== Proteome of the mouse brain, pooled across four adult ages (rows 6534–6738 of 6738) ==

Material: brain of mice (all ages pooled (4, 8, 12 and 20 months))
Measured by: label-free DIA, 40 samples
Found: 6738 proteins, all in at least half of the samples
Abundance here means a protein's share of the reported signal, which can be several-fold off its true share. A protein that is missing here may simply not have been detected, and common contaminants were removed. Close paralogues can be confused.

Rtf1 (RNA polymerase-associated protein RTF1 homolog)	1.1 ppm
Cpsf4 (Cleavage and polyadenylation specificity factor subunit 4)	1.1 ppm
Tmem181a (Transmembrane protein 181A)	1.1 ppm
Plekhf1 (Pleckstrin homology domain-containing family F member 1)	1.1 ppm
Gc (Vitamin D-binding protein)	1.1 ppm
Zcchc24 (Zinc finger CCHC domain-containing protein 24)	1.1 ppm
Cnep1r1 (Nuclear envelope phosphatase-regulatory subunit 1)	1.1 ppm
Pxmp2 (Peroxisomal membrane protein 2)	1.1 ppm
Ptpro (Receptor-type tyrosine-protein phosphatase O)	1.1 ppm
Fcgrt (IgG receptor FcRn large subunit p51)	1.1 ppm
Pds5a (Sister chromatid cohesion protein PDS5 homolog A)	1.1 ppm
Rai1 (Retinoic acid-induced protein 1)	1.1 ppm
Insyn2a (Inhibitory synaptic factor 2A)	1.1 ppm
Smim14 (Small integral membrane protein 14)	1.1 ppm
Dnph1 (5-hydroxymethyl-dUMP N-hydrolase)	1.1 ppm
Armcx4 (Armadillo repeat-containing, X-linked 4)	1.1 ppm
Wapl (Wings apart-like protein homolog)	1.1 ppm
Ugdh (UDP-glucose 6-dehydrogenase)	1.1 ppm
Fbxo33 (F-box only protein 33)	1.1 ppm
Gprin2 (G protein-regulated inducer of neurite outgrowth 2)	1.1 ppm
Apbb1ip (Amyloid beta A4 precursor protein-binding family B member 1-interacting protein)	1 ppm
Dis3 (Exosome complex exonuclease RRP44)	1 ppm
Rab11fip4 (Rab11 family-interacting protein 4)	1 ppm
Yap1 (Transcriptional coactivator YAP1)	1 ppm
Dcp1a (mRNA-decapping enzyme 1A)	1 ppm
Stxbp2 (Syntaxin-binding protein 2)	1 ppm
Tmcc3 (Transmembrane and coiled-coil domain protein 3)	1 ppm
Pgap4 (GPI-N-acetylgalactosamine transferase PGAP4)	1 ppm
Wdr4 (tRNA (guanine-N(7)-)-methyltransferase non-catalytic subunit WDR4)	1 ppm
Cic (Protein capicua homolog)	1 ppm
Gtf2a2 (Transcription initiation factor IIA subunit 2)	1 ppm
Foxk2 (Forkhead box protein K2)	1 ppm
Gemin4 (Gem (Nuclear organelle) associated protein 4)	1 ppm
Khnyn (Protein KHNYN)	1 ppm
Tbc1d9 (TBC1 domain family member 9)	0.99 ppm
Zcchc17 (Zinc finger CCHC domain-containing protein 17)	0.98 ppm
Ascc3 (Activating signal cointegrator 1 complex subunit 3)	0.98 ppm
Xrcc5 (X-ray repair cross-complementing protein 5)	0.98 ppm
Unc79 (Protein unc-79 homolog)	0.97 ppm
Nckap1l (Nck-associated protein 1-like)	0.97 ppm
Apc2 (Adenomatous polyposis coli protein 2)	0.96 ppm
Radil (Ras-associating and dilute domain-containing protein)	0.95 ppm
Fadd (FAS-associated death domain protein)	0.95 ppm
Pcdh8 (Protocadherin-8)	0.95 ppm
Znf22 (Zinc finger protein 22)	0.94 ppm
Ehbp1l1 (EH domain-binding protein 1-like protein 1)	0.94 ppm
Nhsl3 (NHS-like protein 3)	0.94 ppm
Ubr5 (E3 ubiquitin-protein ligase UBR5)	0.94 ppm
Avil (Advillin)	0.93 ppm
Ipo8 (Importin-8)	0.93 ppm
Dyrk1b (Dual specificity tyrosine-phosphorylation-regulated kinase 1B)	0.92 ppm
Amotl1 (Angiomotin-like protein 1)	0.92 ppm
Znf281 (Zinc finger protein 281)	0.92 ppm
Slit2 (Slit homolog 2 protein)	0.91 ppm
Fn1 (Fibronectin)	0.91 ppm
Rfc3 (Replication factor C subunit 3)	0.91 ppm
Rbm45 (RNA-binding protein 45)	0.89 ppm
Ccnl1 (Cyclin-L1)	0.89 ppm
Fggy (FGGY carbohydrate kinase domain-containing protein)	0.89 ppm
Wwc2 (Protein WWC2)	0.88 ppm
Dcun1d4 (DCN1-like protein 4)	0.88 ppm
Slc7a6 (Y+L amino acid transporter 2)	0.88 ppm
Mettl15 (12S rRNA N(4)-cytidine methyltransferase METTL15)	0.87 ppm
Igfbp6 (Insulin-like growth factor-binding protein 6)	0.87 ppm
Arhgef28 (Rho guanine nucleotide exchange factor 28)	0.86 ppm
Idua (Alpha-L-iduronidase)	0.85 ppm
Scube1 (Signal peptide, CUB and EGF-like domain-containing protein 1)	0.84 ppm
Dhx16 (RNA helicase)	0.84 ppm
Ifit1 (Antiviral innate immune response effector IFIT1)	0.84 ppm
Unc45a (Protein unc-45 homolog A)	0.83 ppm
Vwa5b1 (von Willebrand factor A domain-containing protein 5B1)	0.83 ppm
Rgl2 (Ral guanine nucleotide dissociation stimulator-like 2)	0.83 ppm
Cct6b (T-complex protein 1 subunit zeta-2)	0.83 ppm
Tradd (Tumor necrosis factor receptor type 1-associated DEATH domain protein)	0.83 ppm
H6pd (GDH/6PGL endoplasmic bifunctional protein)	0.83 ppm
Slc4a1 (Band 3 anion transport protein)	0.82 ppm
Nol6 (Nucleolar protein 6)	0.82 ppm
Dnmt3a (DNA (cytosine-5)-methyltransferase 3A)	0.82 ppm
Nol11 (Nucleolar protein 11)	0.82 ppm
Mdn1 (Midasin)	0.81 ppm
Rxrg (Retinoic acid receptor RXR-gamma)	0.81 ppm
Rnf157 (E3 ubiquitin ligase Rnf157)	0.81 ppm
Pgk2 (Phosphoglycerate kinase 2)	0.8 ppm
Yipf6 (Protein YIPF6)	0.79 ppm
Fhip2b (FHF complex subunit HOOK-interacting protein 2B)	0.79 ppm
Pde5a (cGMP-specific 3',5'-cyclic phosphodiesterase)	0.79 ppm
Zfand3 (AN1-type zinc finger protein 3)	0.79 ppm
Unkl (Putative E3 ubiquitin-protein ligase UNKL)	0.78 ppm
Ep400 (E1A-binding protein p400)	0.78 ppm
Spin1 (Spindlin-1)	0.78 ppm
Yeats4 (YEATS domain-containing protein 4)	0.77 ppm
Dop1a (Protein DOP1A)	0.77 ppm
Pwp2 (Periodic tryptophan protein 2 homolog)	0.77 ppm
Brat1 (Integrator complex assembly factor BRAT1)	0.76 ppm
Plxnb3 (Plexin-B3)	0.74 ppm
Ddx24 (ATP-dependent RNA helicase DDX24)	0.74 ppm
Pecam1 (Platelet endothelial cell adhesion molecule)	0.74 ppm
Gbp9 (Guanylate-binding protein 9)	0.74 ppm
Gpr62 (G-protein coupled receptor 62)	0.74 ppm
Naa38 (N-alpha-acetyltransferase 38, NatC auxiliary subunit)	0.73 ppm
Lyrm9 (LYR motif-containing protein 9)	0.73 ppm
Elovl2 (Very long chain fatty acid elongase 2)	0.73 ppm
Mnat1 (CDK-activating kinase assembly factor MAT1)	0.72 ppm
Rpusd3 (Mitochondrial mRNA pseudouridine synthase Rpusd3)	0.7 ppm
Pou3f3/Pou3f4 (POU domain, class 3, transcription factor 3)	0.7 ppm
Med1 (Mediator of RNA polymerase II transcription subunit 1)	0.69 ppm
Foxo1 (Forkhead box protein O1)	0.69 ppm
Chst1 (Carbohydrate sulfotransferase 1)	0.68 ppm
Ints2 (Integrator complex subunit 2)	0.68 ppm
Frs2 (Fibroblast growth factor receptor substrate 2)	0.68 ppm
Ap4m1 (AP-4 complex subunit mu-1)	0.67 ppm
Bnip3l (BCL2/adenovirus E1B 19 kDa protein-interacting protein 3-like)	0.67 ppm
Vezf1 (Vascular endothelial zinc finger 1)	0.67 ppm
Igkv10-95 (Immunoglobulin kappa variable 10-95)	0.67 ppm
Ctnnal1 (Alpha-catulin)	0.67 ppm
Mttp (Microsomal triglyceride transfer protein large subunit)	0.67 ppm
Slc25a17 (Peroxisomal membrane protein PMP34)	0.67 ppm
Asb13 (Ankyrin repeat and SOCS box protein 13)	0.67 ppm
Maz (Myc-associated zinc finger protein)	0.67 ppm
Evi5 (Ecotropic viral integration site 5 protein)	0.66 ppm
Dhx32 (Putative pre-mRNA-splicing factor ATP-dependent RNA helicase DHX32)	0.66 ppm
Thoc7 (THO complex subunit 7 homolog)	0.64 ppm
Slc10a4 (Sodium/bile acid cotransporter 4)	0.64 ppm
Prag1 (Inactive tyrosine-protein kinase PRAG1)	0.64 ppm
Hk2 (Hexokinase-2)	0.63 ppm
Vma12 (Vacuolar ATPase assembly protein VMA12)	0.63 ppm
Zkscan1 (Zinc finger protein with KRAB and SCAN domains 1)	0.63 ppm
F13a1 (Coagulation factor XIII A chain)	0.62 ppm
Wdr24 (GATOR2 complex protein WDR24)	0.62 ppm
Tmpo (Lamina-associated polypeptide 2, isoforms alpha/zeta)	0.62 ppm
Ryr3 (Ryanodine receptor 3)	0.62 ppm
Grin2d (Glutamate receptor ionotropic, NMDA 2D)	0.6 ppm
Q8BP99 (UPF0500 protein C1orf216 homolog)	0.6 ppm
Aldh1l2 (Mitochondrial 10-formyltetrahydrofolate dehydrogenase)	0.6 ppm
Spen (Msx2-interacting protein)	0.6 ppm
Nipbl (Nipped-B-like protein)	0.6 ppm
Arel1 (Apoptosis-resistant E3 ubiquitin protein ligase 1)	0.59 ppm
Rfc1 (Replication factor C subunit 1)	0.59 ppm
Rbp4 (Retinol-binding protein 4)	0.58 ppm
Ngfr (Tumor necrosis factor receptor superfamily member 16)	0.57 ppm
Caap1 (Caspase activity and apoptosis inhibitor 1)	0.57 ppm
Ptpn12 (Tyrosine-protein phosphatase non-receptor type 12)	0.57 ppm
Wdcp (WD repeat and coiled-coil-containing protein)	0.56 ppm
Gal (Galanin peptides)	0.56 ppm
Cnnm4 (Metal transporter CNNM4)	0.55 ppm
Kmt2d (Histone-lysine N-methyltransferase 2D)	0.53 ppm
Maco1 (Macoilin)	0.53 ppm
Smarcad1 (SWI/SNF-related matrix-associated actin-dependent regulator of chromatin subfamily A containing DEAD/H box 1)	0.51 ppm
Aox1 (Aldehyde oxidase 1)	0.5 ppm
Hcls1 (Hematopoietic lineage cell-specific protein)	0.5 ppm
Tut4 (Terminal uridylyltransferase 4)	0.5 ppm
Tmlhe (Trimethyllysine dioxygenase, mitochondrial)	0.5 ppm
Med31 (Mediator of RNA polymerase II transcription subunit 31)	0.49 ppm
Ankrd52 (Serine/threonine-protein phosphatase 6 regulatory ankyrin repeat subunit C)	0.49 ppm
Bet1l (BET1-like protein)	0.49 ppm
Fzd3 (Frizzled-3)	0.49 ppm
Katnip (Katanin-interacting protein)	0.48 ppm
Elapor1 (Endosome/lysosome-associated apoptosis and autophagy regulator 1)	0.48 ppm
Heatr1 (HEAT repeat-containing protein 1)	0.48 ppm
Arhgap6 (Rho GTPase-activating protein 6)	0.48 ppm
Nhej1 (Non-homologous end-joining factor 1)	0.48 ppm
2900026A02Rik (RIKEN cDNA 2900026A02 gene)	0.48 ppm
Ccdc149 (Coiled-coil domain-containing 149)	0.48 ppm
Max (Protein max)	0.48 ppm
Ints1 (Integrator complex subunit 1)	0.47 ppm
Nol8 (Nucleolar protein 8)	0.47 ppm
Zcchc8 (Zinc finger CCHC domain-containing protein 8)	0.46 ppm
Notch1 (Neurogenic locus notch homolog protein 1)	0.44 ppm
Chd6 (Chromodomain-helicase-DNA-binding protein 6)	0.43 ppm
Fer (Tyrosine-protein kinase Fer)	0.43 ppm
Taf5 (Transcription initiation factor TFIID subunit 5)	0.42 ppm
Stk16 (Serine/threonine-protein kinase 16)	0.4 ppm
Slc39a14 (Metal cation symporter ZIP14)	0.4 ppm
Phf6 (PHD finger protein 6)	0.39 ppm
Myof (Myoferlin)	0.39 ppm
Psmg4 (Proteasome assembly chaperone 4)	0.38 ppm
Gnmt (Glycine N-methyltransferase)	0.37 ppm
Ppp2r1b (Serine/threonine-protein phosphatase 2A 65 kDa regulatory subunit A beta isoform)	0.36 ppm
Man1b1 (Endoplasmic reticulum mannosyl-oligosaccharide 1,2-alpha-mannosidase)	0.35 ppm
Nfyc (Nuclear transcription factor Y subunit gamma)	0.33 ppm
Acox2 (Peroxisomal acyl-coenzyme A oxidase 2)	0.33 ppm
Zdhhc8 (Palmitoyltransferase ZDHHC8)	0.32 ppm
Heatr5a (HEAT repeat-containing protein 5A)	0.32 ppm
Plscr4 (Phospholipid scramblase 4)	0.31 ppm
Ankrd44 (Serine/threonine-protein phosphatase 6 regulatory ankyrin repeat subunit B)	0.31 ppm
Klhdc4 (Kelch domain-containing protein 4)	0.31 ppm
Cd180 (CD180 antigen)	0.3 ppm
Ap5z1 (AP-5 complex subunit zeta-1)	0.29 ppm
Ints14 (Integrator complex subunit 14)	0.29 ppm
Med15 (Mediator of RNA polymerase II transcription subunit 15)	0.28 ppm
Ryr1 (Ryanodine receptor 1)	0.26 ppm
Myo5b (Unconventional myosin-Vb)	0.25 ppm
Ehmt2 (Histone-lysine N-methyltransferase EHMT2)	0.25 ppm
Cd55 (Complement decay-accelerating factor, GPI-anchored)	0.24 ppm
Atp13a2 (Polyamine-transporting ATPase 13A2)	0.21 ppm
Znf280d (Zinc finger protein 280D)	0.2 ppm
Iglc1 (Immunoglobulin lambda constant 1)	0.19 ppm
Lrrc14 (Leucine-rich repeat-containing protein 14)	0.18 ppm
Ntn1 (Netrin-1)	0.17 ppm
Nsmaf (Protein FAN)	0.16 ppm
Ap4e1 (AP-4 complex subunit epsilon-1)	0.14 ppm
Sin3b (Paired amphipathic helix protein Sin3b)	0.14 ppm
Fetub (Fetuin-B)	0.13 ppm
Jak2 (Tyrosine-protein kinase JAK2)	0.07 ppm
Rgl1 (Ral guanine nucleotide dissociation stimulator-like 1)	0.056 ppm